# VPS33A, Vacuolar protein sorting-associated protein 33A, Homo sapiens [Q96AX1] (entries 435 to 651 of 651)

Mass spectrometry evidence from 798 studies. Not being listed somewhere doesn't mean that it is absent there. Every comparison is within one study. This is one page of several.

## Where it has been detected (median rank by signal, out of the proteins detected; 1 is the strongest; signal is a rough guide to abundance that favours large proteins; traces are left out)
HEK293A cells — #2700 of 4400 (1 study)
exocrine pancreas — #3400 of 6700 (1 study)
AML cells — #3200 of 5800 (4 studies, 680 to 3300)
Calu-3 cells (Homo sapiens with Severe acute respiratory syndrome coronavirus 2) — #3600 of 7400 (3 studies, 3400 to 4000)
KGN cells — #2800 of 4600 (2 studies, 2400 to 3200)
KG-1a cells — #3200 of 6000 (1 study)
MDA-MB-468 cells — #3400 of 6700 (3 studies, 2800 to 3700)
astrocytes (Homo sapiens with Human immunodeficiency virus 1 with Severe acute respiratory syndrome coronavirus 2) — #3100 of 5600 (1 study)
pluripotent stem cells — #3100 of 5600 (1 study)
KYSE-270 cells — #3800 of 8300 (1 study)
dermal lymphatic endothelial cells — #2800 of 4600 (1 study)
stem cell-derived cardiomyocyte aggregates — #2600 of 4000 (1 study)
Huh1 cells — #3200 of 5900 (2 studies, 2400 to 4000)
anterior lens capsule — #3100 of 5500 (1 study)
Huh7 cells — #3600 of 7500 (8 studies, middle half 3400 to 4100)
HMC3 cells — #3800 of 8100 (2 studies, 3500 to 4100)
HUVEC-CS cells — #3300 of 5900 (1 study)
MIA PaCa-2 cells — #3400 of 6500 (6 studies, 3200 to 4100)
iPSC-derived cardiomyocyte differentiation culture — #2800 of 4400 (1 study)
pancreatic stroma — #3100 of 5300 (1 study)
DKFZ-BT66 cells — #3200 of 5700 (1 study)
EGI-1 cells — #3200 of 5800 (1 study)
CD34+ bone marrow cells — #2700 of 4100 (1 study)
MKL-1 cells (Homo sapiens with Merkel cell polyomavirus) — #2700 of 3900 (1 study)
HCC1937 cells — #2700 of 4100 (1 study)
BT40 cells — #2900 of 4600 (1 study)
H460 cells — #3500 of 6500 (1 study)
HT-29 cells — #3900 of 8300 (4 studies, 3100 to 4500)
brainstem — #2700 of 4000 (1 study)
451Lu cells — #2700 of 4000 (1 study)
intestinal organoid monolayers (Homo sapiens with microbial community) — #3500 of 6300 (1 study)
breast tumor — #3000 of 4900 (3 studies, 2200 to 3300)
DU145 cells — #3400 of 6200 (2 studies, 3300 to 3500)
SNU-423 cells — #3500 of 6600 (1 study)
HEK293 Flp-In cells — #4000 of 8400 (1 study)
iPSC-derived cardiomyocytes — #3500 of 6400 (4 studies, 3000 to 4000)
HepG2 cells — #3700 of 7200 (15 studies, middle half 2700 to 3800)
bronchoalveolar lavage fluid — #3000 of 4600 (1 study)
colorectal tumor — #4400 of 10000 (1 study)
skull — #2900 of 4200 (2 studies, 2200 to 3600)
liver spheroids — #3400 of 5900 (1 study)
oral squamous cell carcinoma — #3000 of 4600 (1 study)
A549-ACE2 cells (Homo sapiens with Severe acute respiratory syndrome-related coronavirus) — #3400 of 5700 (1 study)
proximal tubular epithelial cells — #3500 of 6400 (1 study)
carotid atherosclerotic plaque — #3000 of 4400 (1 study)
HFF-1 cells (Homo sapiens with Human betaherpesvirus 5) — #3200 of 5100 (1 study)
SUM159PT cells — #3300 of 5600 (5 studies, 2100 to 3800)
Calu-3 cells — #3900 of 7400 (2 studies, 3700 to 4000)
iPSC-derived dopaminergic neurons — #4200 of 8800 (1 study)
LNCaP cells — #3600 of 6400 (4 studies, 3600 to 3900)
AsPC-1 cells — #3700 of 6700 (1 study)
H4 cells — #3200 of 5100 (1 study)
SCC13 cells — #3000 of 4400 (1 study)
HPAC cells — #3600 of 6100 (1 study)
LNCaP AI cells — #3700 of 6700 (1 study)
nasal epithelium ALI culture (Homo sapiens with Severe acute respiratory syndrome coronavirus 2) — #3000 of 4300 (1 study)
bladder cancer cell lines — #3200 of 4900 (1 study)
SKOV3-IP1 cells — #3600 of 6300 (1 study)
A549 cells (Homo sapiens with Human adenovirus C serotype 5) — #3400 of 5600 (1 study)
DKFZ-BT40 cells — #3500 of 5600 (1 study)
CD4+ CAR-T cells — #3300 of 5100 (1 study)
SEM cells — #4100 of 8100 (1 study)
HEK293T cells (Homo sapiens with Severe acute respiratory syndrome coronavirus 2) — #3300 of 5200 (1 study)
iPSC-derived endothelial cells — #3800 of 6700 (1 study)
SU.86.86 cells — #4100 of 7900 (1 study)
breast — #3800 of 6600 (2 studies, 3400 to 4200)
soleus muscle — #3600 of 5800 (1 study)
PEO1 cells — #3700 of 6300 (1 study)
BJ-5ta cells — #3800 of 6400 (1 study)
AGS cells — #3400 of 5300 (3 studies, 3300 to 3500)
MOLT-4 cells — #3500 of 5600 (2 studies, 3400 to 3600)
pancreatic cancer cells — #3700 of 6300 (3 studies, 1600 to 4600)
LX-2 cells — #4000 of 7300 (2 studies, 3000 to 5000)
kidney tubules — #3300 of 5000 (1 study)
tumor — #3700 of 6200 (1 study)
KM12SM cells — #3900 of 6700 (1 study)
LM3 cells — #3500 of 5300 (1 study)
H441 cells — #4200 of 7700 (2 studies, 3900 to 4600)
NIH:OVCAR-3 cells — #3400 of 4900 (1 study)
NT2-D1 cells — #3400 of 4800 (1 study)
LP-1 cells — #4400 of 8100 (1 study)
ES-2 cells — #3400 of 4800 (1 study)
KURAMOCHI cells — #3500 of 5100 (1 study)
NCI-H660 cells — #4700 of 9500 (1 study)
OVCAR-8 cells — #3800 of 6000 (1 study)
prostate cancer organoids — #4100 of 7100 (1 study)
GP2d cells — #3900 of 6200 (1 study)
Hs 578T cells — #3700 of 5600 (2 studies, 3600 to 3900)
SK-MEL-2 cells — #4100 of 6600 (1 study)
gastric cancer cell lines — #4400 of 7500 (1 study)
kidney tubulointerstitium — #4200 of 6800 (1 study)
SK-N-BE(2) cells (Homo sapiens with Human alphaherpesvirus 3) — #3800 of 5600 (1 study)
NCI-H2030 cells — #4100 of 6200 (1 study)
choroid plexus organoids — #4100 of 6300 (1 study)
jejunal enteroids — #4300 of 6700 (1 study)
jejunal mucosa — #4200 of 6400 (1 study)
CD8+ CAR-T cells — #4200 of 6400 (1 study)
RS4;11 cells — #4100 of 5800 (1 study)
MD55A3 cells — #4800 of 7700 (1 study)

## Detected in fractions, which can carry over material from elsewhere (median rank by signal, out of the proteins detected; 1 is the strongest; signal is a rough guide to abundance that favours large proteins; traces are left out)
K562 cells, lysosomes — #400 of 3700 (1 study)
A549 cells, late endosomes (Homo sapiens with Influenza A virus) — #640 of 7200 (1 study)
fibroblasts, organelles (Homo sapiens with Murine respirovirus) — #810 of 6700 (1 study)
fibroblasts, organelles — #840 of 6700 (1 study)
iPSC-derived motor neurons, synaptosomes — #600 of 3300 (1 study)
A549 cells, early endosomes (Homo sapiens with Influenza A virus) — #1100 of 7400 (1 study)
HEK293T cells, lysosomes — #710 of 2700 (1 study)
K562 cells, lysosomal insoluble fraction — #840 of 3600 (1 study)
LS1034 cells, culture medium — #1100 of 5700 (1 study)
brain white matter, myelin — #1000 of 4600 (1 study)
SU-DHL-5 cells, chromatin — #1000 of 3400 (1 study)
metastatic melanoma tissue, extracellular vesicles — #1500 of 6000 (1 study)
NGP cells, plasma membrane — #1500 of 5500 (1 study)
spinal cord, synaptoneurosomes — #1600 of 5500 (1 study)
IMR-90 cells, soluble fraction — #1800 of 7100 (1 study)
cerebral cortex, synaptoneurosomes — #1500 of 5400 (1 study)
IMR-90 cells, insoluble fraction — #2000 of 7300 (1 study)
engineered vascular tissue, ECM-enriched extract (guanidine) — #2200 of 7800 (1 study)
glioblastoma cells, mitochondria-associated membranes — #2200 of 7500 (1 study)

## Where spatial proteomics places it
cytosol, including cytoskeleton — HCC827 cells, MCF7 cells, NCI-H322 cells, U251 cells

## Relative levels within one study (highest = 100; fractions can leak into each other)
thyroid cancer cells 100, pleura cancer cell lines 83, central nervous system cancer cell lines 82, kidney cancer cell lines 73, down to bone cancer cell lines 46
Kupffer cells 100, liver sinusoidal endothelial cells 64, hepatic stellate cells 50, hepatocytes 11
foreskin fibroblasts 100, embryoid bodies 68, induced pluripotent stem cells 55
MM1 cells 100, OCI-AML3 cells 91, PL-21 cells 91, OCI-AML5 cells 86, down to RS4;11 cells 28
SK-MEL-3 cells 100, SK-MEL-1 cells 85, G-361 cells 84, SH-4 cells 50, down to RPMI-7951 cells 36
TALL-104 cells 100, Kasumi-10 cells 71, COG-LL-402h cells 68, MN-60 cells 68, down to MOLT-4 cells 44
TT cells 100, COR-L24 cells 59, KYSE-270 cells 49, SU.86.86 cells 41
SK-N-AS cells 100, HEK293T cells 87, Jurkat cells 68, CAL-33 cells 45
SNU-182 cells 100, HLF cells 84, PLC/PRF/5 cells 75, HuH-6 cells 72, down to HuH-1 cells 46
PANC-1 cells 100, Panc 10.05 cells 67, SW1990 cells 55, MIA PaCa-2 cells 47, down to AsPC-1 cells 43
SNU-182 cells 100, HLF cells 84, PLC/PRF/5 cells 75, Huh-6 cells 72, down to HuH-1 cells 46
fractions of neural stem cells: cytosol 100, whole 95, nucleus 48
fractions of MDA-MB-231 cells: small extracellular vesicles 100, large extracellular vesicles 73, blebbisomes 51, motile vesicles 48

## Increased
hESC-macrophage engraftment vs no macrophages, day 3, in engineered cardiac microtissues from human embryonic stem cell-derived cardiomyocytes and fibroblasts: 1.9× (n=7)
cortical organoids (IDMA medium) vs undifferentiated iPSCs, in 10-week cortical organoids differentiated from human induced pluripotent stem cells vs human induced pluripotent stem cells (UCLiOO017-A-1 line): 2.1× (n=3)
cortical organoids (BrainPhys medium) vs undifferentiated iPSCs, in 10-week cortical organoids differentiated from human induced pluripotent stem cells vs human induced pluripotent stem cells (UCLiOO017-A-1 line): 1.8× (n=3)
60 days of differentiation vs undifferentiated stem cells, in human neocortex-derived neuroepithelial stem cell cultures: 1.7× (n=3)
90 days of differentiation vs undifferentiated stem cells, in human neocortex-derived neuroepithelial stem cell cultures: 2.2× (n=3)
120 days of differentiation vs undifferentiated stem cells, in human neocortex-derived neuroepithelial stem cell cultures: 1.9× (n=2)
embryoid body differentiation vs undifferentiated stem cells, in embryoid bodies differentiated from human HS980 embryonic stem cells vs human HS980 embryonic stem cells: 1.4× (n=3)
MG132 vs untreated, in wild type, in mitochondria isolated from human HEK293 cells: 1.5× (n=3)
TSPAN3 overexpression vs CD63 overexpression, in extracellular vesicles from human HEK-293T cells: 1.6× (n=3)
HNF4A DNA-binding domain deletion vs wild type, at day 9, in hepatic progenitor cells (day 9 of differentiation) derived from human embryonic stem cells: quantified only in Day 9 DBD mutant (n=4)
Ngn2-induced neurons (18 days) vs hiPSCs, in human hiPSC-derived Ngn2-induced neurons vs human hiPSCs: 2.4× (n=2)
day 4 vs day 0 of neuronal differentiation, in H9 human embryonic stem cells differentiating into induced neurons by NGN2 induction: 1.3× (n=2)
day 6 vs day 0 of neuronal differentiation, in H9 human embryonic stem cells differentiating into induced neurons by NGN2 induction: 1.3× (n=2)
day 8 vs day 0 of neuronal differentiation, in H9 human embryonic stem cells differentiating into induced neurons by NGN2 induction: 1.7× (n=2)
day 10 vs day 0 of neuronal differentiation, in H9 human embryonic stem cells differentiating into induced neurons by NGN2 induction: 1.7× (n=2)
day 12 vs day 0 of neuronal differentiation, in H9 human embryonic stem cells differentiating into induced neurons by NGN2 induction: 1.7× (n=2)
day 7 of neuronal induction vs undifferentiated iPSCs, in human iPSC-derived cells carrying doxycycline-inducible NGN2, cultured feeder-free: 1.5× (n=3)
day 7 of neuronal differentiation vs undifferentiated iPSCs, in human KOLF2.1J iPSCs differentiated into neurons in culture: 1.7× (n=5)
day 10 of neuronal differentiation vs undifferentiated iPSCs, in human KOLF2.1J iPSCs differentiated into neurons in culture: 1.5× (n=5)
day 14 of neuronal differentiation vs undifferentiated iPSCs, in human KOLF2.1J iPSCs differentiated into neurons in culture: 1.8× (n=5)
day 21 of neuronal differentiation vs undifferentiated iPSCs, in human KOLF2.1J iPSCs differentiated into neurons in culture: 1.8× (n=5)
day 28 of neuronal differentiation vs undifferentiated iPSCs, in human KOLF2.1J iPSCs differentiated into neurons in culture: 2.1× (n=5)
PMA vs untreated, in SNORD127-inactivated cells, in human K562 cells with SNORD127 gene inactivated: 2.1× (n=3)
differentiation day 3 (72 h) vs proliferating myoblasts (day -1), in immortalized human KM155C25 skeletal muscle satellite cells: 1.4× (n=3)
differentiation day 4 (96 h) vs proliferating myoblasts (day -1), in immortalized human KM155C25 skeletal muscle satellite cells: 1.4× (n=3)
hepatocellular carcinoma tumor vs adjacent non-tumor tissue, in liver tissue from patients with hepatocellular carcinoma: 2.6× (n=124)
TGF-β1 (10 days) vs untreated, in human MCF10A cells: 1.4× (n=2)
palbociclib (7 days) vs DMSO, serum-free medium for the last 24 h, in human MDA-MB-231 breast cancer cells: 1.4× (n=3)
pancreatic ductal adenocarcinoma vs normal, in formalin-fixed paraffin-embedded pancreas tissue from people: 1.8× (n=9)
PC3 prostate cancer cells vs benign RWPE-1 cells, both in MEM, in human PC3 prostate cancer cells vs human RWPE-1 benign prostate epithelial cells: 2× (n=3)
day 18 vs day 0 of neuronal induction, 2D culture, in human ReNcell neural stem cells differentiated into neurons: 1.3× (n=2)
differentiated vs undifferentiated, wild type, in human SH-SY5Y neuroblastoma cells: 1.6× (n=3)
FT671 vs DMSO, undifferentiated, in human SH-SY5Y neuroblastoma cells: 1.6× (n=3)
differentiation for 10 days vs undifferentiated, wild type, in human SH-SY5Y neuroblastoma cells: 1.6× (n=3)
2 days after wounding vs 1 day after wounding, in full-thickness skin biopsies from leg wounds of healthy older adults: 1.4× (n=14)
PMA-differentiated M0 macrophages vs undifferentiated THP-1 monocytes, in PMA-differentiated human THP-1 macrophages vs human THP-1 cells: 2.5× (n=3)
aging vs control, in human WI-38 fibroblast cells: 1.3×

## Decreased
PTGES3 CRISPRi knockdown vs control sgRNA, in human 22Rv1 prostate cancer cells expressing CRISPRi: 2× (n=3)
CR-1-31-B (10 nM, 36 h) vs DMSO, in human A375 melanoma cells: 1.5× (n=4)
SARS-CoV-2 infection vs mock, in primary human brain astrocytes cultured from healthy cortical tissue: 1.3× (n=3)
HIV-1 and SARS-CoV-2 co-infection vs mock, in primary human brain astrocytes cultured from healthy cortical tissue: 1.6× (n=3)
EBV infection (4 days) vs uninfected, in primary B cells isolated from human peripheral blood and cultured: 1.4× (n=3)
EBV infection (7 days) vs uninfected, in primary B cells isolated from human peripheral blood and cultured: 1.5× (n=3)
EBV infection (14 days) vs uninfected, in primary B cells isolated from human peripheral blood and cultured: 1.6× (n=3)
EBV infection (28 days) vs uninfected, in primary B cells isolated from human peripheral blood and cultured: 1.5× (n=3)
ARDS vs healthy control, in sorted CD14++CD16- classical blood monocytes of adults: 2.8× (n=4)
c9+FTLD-TDP vs healthy control, in brain tissue from human donors: 2× (n=10)
3D culture vs 2D culture, in human C3A hepatocellular carcinoma cells: 1.8× (n=3)
cerebral amyloid angiopathy vs non-demented controls (Braak 0-3), in frontal cortex tissue homogenates from human donors: 1.5× (n=5)
LYSET knockout vs wild type, in lysosomes purified from human HEK293T cells: 3.1× (n=3)
narciclasine (24 h) vs DMSO, in human HMC3 microglial cells: 1.7× (n=3)
chronic BRAF-inhibitor resistant vs parental, both DMSO-treated, in human K029A melanoma cells: 1.5× (n=3)
ATP6V1E1 knockdown vs non-targeting control, in lysosomes isolated by Lyso-IP from human K562 CRISPRi cells (total lysosomal extract): 1.5× (n=3)
COX4I1 sgRNA vs control sgRNA, in mitochondria isolated from human MOLM-13 Cas9-expressing leukemia cells: 1.3× (n=3)
interferon gamma (M1 polarisation) vs M-CSF-only control, in surface proteins of human monocyte-derived macrophages differentiated in culture from CD14+ blood monocytes: 2.2× (n=2)
long-term zinc treatment vs untreated, in human PC-3 prostate cancer cells: 1.6× (n=3)
Semliki Forest virus infection vs mock, in human THP-1 cells: 1.8× (n=4)

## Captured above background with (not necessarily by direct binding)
FLAG-SPSB1 pull-down vs empty vector pull-down, in anti-FLAG pull-downs from human 293FT cells: 7× (n=4)
StcE E447D pull-down vs unenriched lysate, in StcE E447D mucin pull-downs from human Capan-2 pancreatic cancer cell lysate vs human Capan-2 pancreatic cancer cell lysate: 51× (n=3)
BirA*-GR pull-down vs BirA* alone, both vehicle-treated, in BioID streptavidin pull-downs of BirA*-GR from human Flp-In T-REx 293 cells vs streptavidin pull-downs of BirA* control from human Flp-In T-REx 293 cells: 79× (n=2)
E273T envelope pull-down vs control pull-down, in anti-FLAG pull-downs from human HaCaT keratinocytes expressing FLAG-tagged dengue virus envelope protein: quantified only in HaCaT E273T (n=3)
wild-type Sec61b pull-down vs control pull-down, in Sec61b pull-downs from human HEK293 cells: 12× (n=2)
wild-type Sec61b pull-down with ER stress-inducing drug vs control pull-down, in Sec61b pull-downs from human HEK293 cells: 12× (n=2)
DOR-APEX2 pull-down vs cytoplasmic GFP-APEX2 pull-down, both with non-targeting siRNA, in streptavidin pull-downs of APEX2-biotinylated proteins from human HEK293 Flp-In cells: 2.1× (n=3)
TurboID-TMEM192 vs cytosolic TurboID-NES, both after starvation and replenishment, in streptavidin pull-downs of biotinylated proteins from human Flp-In T-REx 293 cells expressing TurboID fusions: quantified only in TMEM192 replenished (n=3)
Halo-SAP25 1-200 pull-down vs Halo alone, in Halo-tag affinity purifications from transiently transfected human 293T cells: quantified only in SAP25 1-200 (n=2)
TwinStrep-AMPK alpha1 pull-down vs vector control pull-down, in Strep affinity pull-downs from human HEK293T cells: quantified only in AMPK alpha1 bait (n=3)
TRMT112-BirA* pull-down vs BirA* alone, in BioID streptavidin pull-downs from human HEK293T cells: 14× (n=5)
AKAP2 pull-down vs empty vector pull-down, in Strep-Tactin pull-downs from human HEK293T cells: quantified only in AKAP2 bait (n=3)

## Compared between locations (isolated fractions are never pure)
late vs early endosomes, infected without amphotericin B, in Homo sapiens A549 cells: 2.1× higher (n=3)
density fraction 4 (endo-lysosomal-enriched EVs) vs fraction 1 (plasma membrane-enriched EVs), in extracellular vesicles isolated by density gradient from postmortem brain tissue of individuals with Alzheimer's disease: 4.6× higher (n=8)
immune-enriched vs tumor-enriched cellular neighborhood, in archival FFPE triple-negative breast cancer tissue, laser-microdissected cellular neighborhoods: 1.8× higher (n=4)
nucleus vs cytosol, resting cells, in Homo sapiens CD4+ T cells: 3.7× lower (n=3)
membrane/organelle fraction vs cytosol, resting cells, in Homo sapiens CD4+ T cells: 2× lower (n=3)
fibroblasts vs iPSCs, in Homo sapiens: 1.8× higher (n=3)
foreskin fibroblasts vs HS980 embryonic stem cells, in Homo sapiens: 1.6× higher (n=3)
nuclear vs cytoplasmic fraction, mock-infected, in Homo sapiens foreskin fibroblasts: 2× lower (n=3)
hepatic stellate cells vs hepatocytes, in Homo sapiens: 4.8× higher (n=3)
liver sinusoidal endothelial cells vs hepatocytes, in Homo sapiens: 5.8× higher (n=3)
MoVes vs small EVs, in extracellular vesicles from human MDA-MB-231 breast cancer cells: 1.9× lower (n=3)
nucleus vs whole cell input, in human neural stem cells: 1.9× lower (n=4)
nucleus vs cytosol, in human neural stem cells: 2× lower (n=4)
RKO cells vs iPSCs, in Homo sapiens: 1.4× higher (n=3)
skull vs pelvis, in Homo sapiens: 1.6× lower (n=15)
skull vs vertebra, in Homo sapiens: 1.6× lower (n=15)